# Homo sapiens EIF2AK2 – Interferon-induced, double-stranded RNA-activated protein kinase (entries 1 to 252 of 1008)

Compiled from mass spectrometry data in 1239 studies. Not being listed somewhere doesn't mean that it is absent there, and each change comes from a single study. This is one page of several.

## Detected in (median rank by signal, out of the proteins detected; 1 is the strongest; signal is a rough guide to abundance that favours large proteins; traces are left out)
  hair shaft [rank 28 of 440 (1 study)]
  SW1990 cells [rank 310 of 7000 (1 study)]
  pericytes [rank 360 of 6500 (1 study)]
  iPSC-derived midbrain progenitor cells [rank 370 of 6700 (1 study)]
  cultured breast cell line [rank 420 of 6900 (1 study)]
  NCI-H929 cells [rank 490 of 8500 (1 study)]
  Panc 10.05 cells [rank 430 of 5500 (1 study)]
  pericytes (Homo sapiens with Severe acute respiratory syndrome coronavirus 2) [rank 490 of 6500 (1 study)]
  pericytes (Homo sapiens with Human immunodeficiency virus 1 with Severe acute respiratory syndrome coronavirus 2) [rank 510 of 6500 (1 study)]
  PNT1A cells [rank 460 of 5300 (1 study)]
  PSN1 cells [rank 620 of 8900 (1 study)]
  1321N1 cells [rank 720 of 11000 (1 study)]
  lymphoblastoid cells [rank 420 of 3600 (2 studies, 350 to 490)]
  THP-1 cells (Homo sapiens with Mycobacterium marinum) [rank 390 of 3100 (1 study)]
  tumor pericytes [rank 540 of 5600 (1 study)]
  COR-L24 cells [rank 670 of 8500 (1 study)]
  prostate tumor orthograft (Homo sapiens with Mus musculus) [rank 400 of 3000 (1 study)]
  NCI-H660 cells [rank 720 of 9500 (1 study)]
  LS1034 cells [rank 660 of 7900 (1 study)]
  BJ fibroblasts [rank 370 of 2500 (1 study)]
  MDA-MB-231-LM2 cells [rank 560 of 5600 (1 study)]
  HFF-1 cells (Homo sapiens with Human betaherpesvirus 5) [rank 530 of 5100 (1 study)]
  OCI-Ly1 cells [rank 690 of 7900 (1 study)]
  SU.86.86 cells [rank 700 of 7900 (1 study)]
  giant cell tumor of bone cells [rank 670 of 7000 (1 study)]
  RPMI-8226 cells [rank 560 of 4900 (3 studies, 430 to 2700)]
  head and neck squamous cell carcinoma tumor [rank 790 of 9200 (1 study)]
  osteosarcoma cells [rank 750 of 7100 (1 study)]
  SK-N-SH cells (Homo sapiens with Severe acute respiratory syndrome coronavirus 2) [rank 610 of 4600 (1 study)]
  KCNR cells [rank 840 of 8700 (1 study)]
  OKF6/TERT1 cells [rank 590 of 4100 (1 study)]
  TIG-3 cells [rank 750 of 6700 (1 study)]
  MCF7-TR cells [rank 520 of 3100 (1 study)]
  MCF7 and T47D cells [rank 810 of 7400 (1 study)]
  MOLT-4 cells [rank 700 of 5600 (2 studies, 670 to 730)]
  cancer cell lines [rank 810 of 6900 (2 studies, 530 to 1100)]
  hCMEC/D3 cells [rank 730 of 5500 (2 studies, 500 to 950)]
  MAST109 cells [rank 920 of 8700 (1 study)]
  N/TERT keratinocytes [rank 680 of 4700 (1 study)]
  neuroblastoma cells [rank 610 of 3800 (1 study)]
  colon cancer cells [rank 780 of 6100 (1 study)]
  SCaBER cells [rank 740 of 5400 (1 study)]
  ARPE-19 cells [rank 830 of 6600 (2 studies, 700 to 960)]
  osteoblasts [rank 860 of 7100 (1 study)]
  T-ALL cells [rank 720 of 4800 (2 studies, 660 to 780)]
  MD55A3 cells [rank 920 of 7700 (1 study)]
  urothelial cells (Homo sapiens with BK polyomavirus) [rank 920 of 7500 (1 study)]
  urothelial cells [rank 920 of 7500 (1 study)]
  iPSC-derived astrocytes (Homo sapiens with JC polyomavirus) [rank 920 of 7600 (1 study)]
  cancer-associated fibroblasts [rank 870 of 6700 (2 studies, 790 to 960)]
  dermal microvascular endothelial cells [rank 890 of 6700 (2 studies, 620 to 1200)]
  mammary epithelial and breast cancer cell lines [rank 710 of 4300 (1 study)]
  A549 cells (Homo sapiens with Simian adenovirus Y25 with Severe acute respiratory syndrome coronavirus 2) [rank 870 of 6400 (1 study)]
  TT cells [rank 990 of 8100 (1 study)]
  WI-38 cells [rank 550 of 2500 (1 study)]
  K029A cells [rank 900 of 6600 (1 study)]
  Flp-In T-REx 293 cells [rank 1000 of 8300 (1 study)]
  HMC3 cells [rank 1000 of 8100 (2 studies, 650 to 1400)]
  metastatic pancreatic ductal adenocarcinoma tumor [rank 960 of 7000 (1 study)]
  MRC-5 cells (Homo sapiens with Simian adenovirus Y25 with Severe acute respiratory syndrome coronavirus 2) [rank 880 of 5900 (1 study)]
  hTERT RPE-1 cells [rank 1000 of 7800 (2 studies, 900 to 1200)]
  synovial membrane [rank 980 of 7000 (1 study)]
  Mast97 cells [rank 1100 of 8700 (1 study)]
  HK-2 cells (Homo sapiens with Severe acute respiratory syndrome coronavirus 2) [rank 770 of 4300 (1 study)]
  OCI cells [rank 630 of 2900 (1 study)]
  LS180 cells [rank 1200 of 11000 (1 study)]
  fibroblasts (Homo sapiens with human cytomegalovirus) [rank 970 of 6600 (1 study)]
  iPSC-derived retinal pigment epithelium [rank 1000 of 7600 (1 study)]
  LPS141 cells [rank 980 of 6600 (1 study)]
  cervical squamous cell carcinoma cells [rank 970 of 6300 (1 study)]
  HPAF-II cells [rank 640 of 2700 (3 studies, 520 to 1300)]
  OV81.2 cells [rank 1000 of 7200 (1 study)]
  HMy2.C1R cells [rank 1100 of 7700 (1 study)]
  Patu-T cells [rank 650 of 2800 (1 study)]
  NCH82 cells [rank 640 of 2600 (1 study)]
  fibroblasts (Homo sapiens with Murine respirovirus) [rank 1100 of 7300 (1 study)]
  ABC-1 cells [rank 730 of 3300 (1 study)]
  kidney tubular epithelial cells [rank 1200 of 9200 (1 study)]
  A549 cells (Homo sapiens with Influenza A virus) [rank 1100 of 7100 (4 studies, 770 to 1700)]
  MRC-5 cells [rank 880 of 4700 (2 studies, 820 to 940)]
  A673 cells [rank 990 of 5900 (2 studies, 860 to 1100)]
  LM3 cells [rank 940 of 5300 (1 study)]
  A549 cells (Homo sapiens with Influenza B virus) [rank 950 of 5300 (1 study)]
  MEL202 R625G-DEG cells [rank 1200 of 7900 (1 study)]
  RC-K8 cells [rank 1200 of 7800 (1 study)]
  SKOV3-IP1 cells [rank 1100 of 6300 (1 study)]
  stem cell-derived cerebral organoids [rank 990 of 5600 (1 study)]
  renal proximal tubular epithelial cells (Homo sapiens with BK polyomavirus) [rank 1200 of 7500 (1 study)]
  MNT-1 cells [rank 1000 of 5800 (2 studies, 800 to 1200)]
  SK-N-BE(2) cells (Homo sapiens with Human alphaherpesvirus 3) [rank 1000 of 5600 (1 study)]
  BLM cells [rank 1200 of 7700 (1 study)]
  JJN-3 cells [rank 1200 of 8400 (1 study)]
  HFFF2 cells (Homo sapiens with Human betaherpesvirus 5) [rank 1100 of 6800 (1 study)]
  low-grade serous ovarian carcinoma cell lines [rank 990 of 5500 (1 study)]
  RD cells [rank 1200 of 7700 (2 studies, 1100 to 1300)]
  N/TERT-1 keratinocytes [rank 1100 of 6900 (1 study)]
  renal proximal tubular epithelial cells [rank 1200 of 7500 (1 study)]
  SNU-C5 cells (Homo sapiens with Escherichia coli) [rank 1300 of 9100 (1 study)]
  BT-20 cells [rank 1000 of 6000 (2 studies, 900 to 1200)]
  keratinocytes [rank 880 of 4200 (5 studies, 720 to 2600)]
  GAMG cells [rank 1100 of 7000 (2 studies, 690 to 1600)]
  DKFZ-BT40 cells [rank 1000 of 5600 (1 study)]
  OV231 cells [rank 1200 of 7200 (1 study)]
  SCC13 cells [rank 910 of 4400 (1 study)]
  BJ-5ta cells [rank 1100 of 6400 (1 study)]
  KYSE-270 cells [rank 1300 of 8300 (1 study)]
  KMS-34 cells [rank 940 of 4700 (1 study)]
  astrocytes (Homo sapiens with Severe acute respiratory syndrome coronavirus 2) [rank 1000 of 5600 (1 study)]
  SK-N-BE(2) cells [rank 1100 of 6600 (2 studies, 920 to 1400)]
  prostate cancer organoids [rank 1200 of 7100 (1 study)]
  293T cells (Homo sapiens with Severe acute respiratory syndrome coronavirus 2) [rank 1200 of 7600 (1 study)]
  fibroblasts (Homo sapiens with Human betaherpesvirus 5) [rank 1200 of 6900 (1 study)]
  bronchoalveolar lavage fluid [rank 950 of 4600 (1 study)]
  H226 cells [rank 790 of 3100 (1 study)]
  A549 cells [rank 1100 of 6200 (30 studies, middle half 870 to 1300)]
  luminal progenitor cells [rank 1100 of 5800 (1 study)]
  NCI-H1568 cells [rank 1200 of 7200 (1 study)]
  glioblastoma cells [rank 1000 of 5000 (6 studies, 620 to 1800)]
  NCI-H1975 cells [rank 1100 of 5500 (2 studies, 780 to 1300)]
  Calu-3 cells (Homo sapiens with Severe acute respiratory syndrome coronavirus 2) [rank 1200 of 7400 (4 studies, 670 to 1500)]
  SK-MEL-28 cells [rank 1200 of 7000 (2 studies, 1000 to 1400)]
  MO3.13 cells [rank 810 of 3200 (1 study)]
  GP2d cells [rank 1100 of 6200 (1 study)]
  KM12 cells [rank 1100 of 5500 (2 studies, 1000 to 1100)]
  BT40 cells [rank 980 of 4600 (1 study)]
  NB4 cells [rank 1000 of 4900 (2 studies, 600 to 1400)]
  SK-MEL-147 cells [rank 1300 of 8000 (1 study)]
  A375R cells [rank 1100 of 5600 (1 study)]
  A375 cells [rank 1100 of 5900 (14 studies, middle half 1000 to 1600)]
  RERF-LC-KJ cells [rank 840 of 3300 (1 study)]
  MIA PaCa-2 cells [rank 1000 of 5100 (13 studies, middle half 820 to 1300)]
  NCI-H2030 cells [rank 1100 of 5600 (2 studies, 1000 to 1200)]
  MUTZ-3 cells [rank 950 of 4200 (1 study)]
  CD34+ hematopoietic stem/progenitor cells [rank 1200 of 7000 (1 study)]
  THP-1 macrophages (Homo sapiens with Vaccinia virus) [rank 1300 of 7200 (1 study)]
  SNU-C5 cells [rank 1300 of 8000 (1 study)]
  U2OS cells [rank 1100 of 5000 (19 studies, middle half 810 to 1500)]
  DAOY cells [rank 1200 of 5900 (2 studies, 770 to 1500)]
  HEK293A cells [rank 1000 of 4400 (1 study)]
  umbilical vein endothelial cells [rank 1100 of 5600 (4 studies, 740 to 1900)]
  low-grade serous ovarian cancer cells [rank 880 of 3400 (1 study)]
  T2 cells [rank 1000 of 4700 (1 study)]
  telencephalic organoids [rank 1200 of 5900 (1 study)]
  AC16 cells (Homo sapiens with Severe acute respiratory syndrome coronavirus 2) [rank 1000 of 4400 (1 study)]
  Caco-2 cells (Homo sapiens with Severe acute respiratory syndrome coronavirus 2) [rank 1100 of 5100 (4 studies, 990 to 2600)]
  vertebra bone marrow [rank 1100 of 5400 (1 study)]
  embryonic stem cells [rank 1300 of 7100 (6 studies, 960 to 1900)]
  glioma stem cells [rank 1300 of 7000 (3 studies, 1000 to 1500)]
  H9 embryonic stem cells [rank 1000 of 4600 (1 study)]
  SUM159PT cells [rank 1100 of 5600 (5 studies, 510 to 2500)]
  1BR3-hTERT cells [rank 1300 of 7400 (1 study)]
  SCC61 cells [rank 880 of 3300 (1 study)]
  ERα-CALUX cells [rank 1100 of 4700 (1 study)]
  HT-29 cells [rank 1300 of 7100 (6 studies, 750 to 1800)]
  SK-BR-3 cells [rank 1200 of 5700 (2 studies, 680 to 1700)]
  LM2 cells [rank 1300 of 7400 (1 study)]
  A2780 cells [rank 1200 of 6100 (4 studies, 1100 to 1700)]
  colorectal cancer organoids [rank 1200 of 6200 (3 studies, 800 to 1500)]
  RS4;11 cells [rank 1200 of 5800 (1 study)]
  MDA-MB-468 cells [rank 1200 of 5600 (5 studies, 310 to 1400)]
  RD cells (Homo sapiens with Enterovirus A71) [rank 800 of 2600 (1 study)]
  HAP1 cells [rank 1300 of 7000 (12 studies, middle half 1100 to 1700)]
  A431/CCKBR cells [rank 930 of 3500 (1 study)]
  urothelial tumoroids [rank 970 of 3800 (1 study)]
  HPNE cells [rank 1100 of 4900 (1 study)]
  gastric cancer cell lines [rank 1400 of 7500 (1 study)]
  SaOS-2 cells [rank 1300 of 7000 (1 study)]
  MM.1S cells [rank 1200 of 5600 (8 studies, middle half 900 to 1600)]
  SH-SY5Y cells [rank 1300 of 7100 (15 studies, middle half 1100 to 1500)]
  induced pluripotent stem cells [rank 1400 of 7200 (19 studies, middle half 1200 to 1900)]
  U1 cells (Homo sapiens with Human immunodeficiency virus 1) [rank 1300 of 6400 (1 study)]
  HFFF-TERT fibroblasts [rank 1300 of 6900 (2 studies, 670 to 2000)]
  astrocytes (Homo sapiens with Human immunodeficiency virus 1 with Severe acute respiratory syndrome coronavirus 2) [rank 1200 of 5600 (1 study)]
  AsPC-1 cells [rank 1000 of 4000 (3 studies, 990 to 1100)]
  mammary xenograft tumor (Homo sapiens with Mus musculus) [rank 1400 of 8100 (1 study)]
  HFFF-TERT fibroblasts (Homo sapiens with Vaccinia virus) [rank 1300 of 6900 (2 studies, 700 to 2000)]
  HUVEC [rank 1300 of 6300 (6 studies, 790 to 2200)]
  blood serum [rank 590 of 1300 (1 study)]
  C-28/I2 cells [rank 1000 of 3800 (1 study)]
  HFFF2 cells [rank 1300 of 6700 (1 study)]
  dentate gyrus [rank 1100 of 4900 (1 study)]
  NALM-6 cells [rank 1500 of 8100 (1 study)]
  MelJuSo cells [rank 1200 of 5000 (2 studies, 1000 to 1300)]
  LGG275 astrocytoma cells [rank 1200 of 5300 (1 study)]
  breast [rank 1300 of 5900 (3 studies, 1000 to 2400)]
  A549-hACE2 cells (Homo sapiens with Severe acute respiratory syndrome coronavirus 2) [rank 1300 of 6700 (1 study)]
  fibroblasts [rank 1200 of 5700 (6 studies, 1100 to 2400)]
  microglia [rank 1400 of 7200 (1 study)]
  pelvis [rank 1200 of 5400 (1 study)]
  Flp-In 293 cells [rank 1400 of 7700 (1 study)]
  bone marrow mesenchymal stem cells [rank 1200 of 5500 (2 studies, 1000 to 1500)]
  A549 cells (Homo sapiens with Severe acute respiratory syndrome coronavirus 2) [rank 1100 of 4100 (4 studies, 670 to 1200)]
  RKO cells [rank 1200 of 5200 (9 studies, middle half 1000 to 1300)]
  PL45 cells [rank 830 of 2500 (1 study)]
  A549 cells (Homo sapiens with Human adenovirus C serotype 5) [rank 1200 of 5600 (1 study)]
  JeKo-1 cells [rank 1200 of 5500 (1 study)]
  iPSC-derived neuronal cells [rank 1500 of 7600 (1 study)]
  pancreatic β-like cell spheroids [rank 810 of 2400 (1 study)]
  trophectoderm stem cells [rank 920 of 3000 (1 study)]
  pancreatic cancer cells [rank 1300 of 6300 (3 studies, 870 to 1500)]
  endothelial cells [rank 1100 of 4300 (1 study)]
  Huh7 cells (Homo sapiens with Severe acute respiratory syndrome coronavirus 2) [rank 1300 of 5900 (2 studies, 410 to 2200)]
  RCC4 cells [rank 1300 of 6300 (1 study)]
  T24 cells [rank 1100 of 4400 (4 studies, 760 to 1600)]
  Caco-2 cells [rank 1200 of 5200 (5 studies, 830 to 4300)]
  cultured cancer cells [rank 1500 of 8300 (1 study)]
  DLD-1 cells [rank 1000 of 3800 (9 studies, middle half 710 to 1100)]
  olfactory neuroepithelial cells [rank 910 of 2900 (1 study)]
  intestinal epithelial cell monolayers [rank 1200 of 5500 (1 study)]
  RT-112 cells [rank 860 of 2600 (2 studies, 790 to 920)]
  Hs 578T cells [rank 1300 of 5600 (2 studies, 930 to 1600)]
  SCC-25 cells [rank 980 of 3300 (1 study)]
  EA.hy926 cells [rank 1500 of 7900 (2 studies, 1400 to 1600)]
  MDA-MB-436 cells [rank 690 of 1600 (1 study)]
  AML blasts [rank 1300 of 5800 (2 studies, 750 to 1900)]
  anterior lens capsule [rank 1300 of 5500 (1 study)]
  pancreatic tumor epithelium [rank 970 of 3200 (1 study)]
  A549-hACE2 cells [rank 1400 of 6700 (1 study)]
  enteroids [rank 1400 of 6300 (1 study)]
  SD-1 cells [rank 1300 of 5700 (1 study)]
  ovarian clear cell carcinoma cells [rank 1400 of 6100 (1 study)]
  SNU-423 cells [rank 1400 of 6600 (1 study)]
  mesenchymal stem cells [rank 1200 of 4800 (4 studies, 880 to 1400)]
  meibomian gland carcinoma cells [rank 1100 of 3800 (1 study)]
  pancreatic cancer cell lines [rank 1000 of 3500 (1 study)]
  HEK293 Flp-In cells [rank 1600 of 8400 (1 study)]
  valve interstitial cells [rank 1500 of 7600 (1 study)]
  organotypic epidermis [rank 1400 of 6700 (1 study)]
  cortical organoids [rank 1200 of 4900 (4 studies, 1100 to 2000)]
  prefrontal cortex [rank 1600 of 8500 (1 study)]
  Ewing sarcoma cells [rank 1500 of 7300 (1 study)]
  THP-1 macrophages [rank 1200 of 4800 (8 studies, middle half 910 to 1500)]
  SeAx cells [rank 1000 of 3500 (1 study)]
  pancreatic ductal adenocarcinoma cells [rank 670 of 1400 (1 study)]
  OVCAR-3 cells [rank 1500 of 7300 (3 studies, 1200 to 1500)]
  SQ20B cells [rank 1000 of 3200 (1 study)]
  WM239A cells [rank 1500 of 7200 (1 study)]
  AML cells [rank 1400 of 5800 (4 studies, 880 to 4000)]
  ventricular zone [rank 910 of 2600 (1 study)]
  H1944 cells [rank 930 of 2700 (1 study)]
  AC16 cells [rank 1500 of 6500 (2 studies, 1300 to 1600)]
  vertebra [rank 1400 of 5700 (1 study)]
  oral squamous cell carcinoma [rank 1200 of 4600 (1 study)]
  HBEC3-KT cells [rank 1200 of 4600 (1 study)]
  A431 cells [rank 1400 of 6200 (4 studies, 1100 to 2400)]
  neural progenitor cells [rank 1400 of 5700 (5 studies, 1100 to 2600)]
  MEG-01 cells [rank 1600 of 7300 (2 studies, 1300 to 1800)]
  H292 cells [rank 750 of 1700 (1 study)]
  SK-OV-3 cells [rank 1200 of 4400 (4 studies, 960 to 1800)]
  Calu-3 cells [rank 1600 of 7400 (2 studies, 1500 to 1700)]
  blood neutrophils [rank 1100 of 3800 (9 studies, middle half 1000 to 1500)]
  SET-2 cells [rank 1400 of 5900 (1 study)]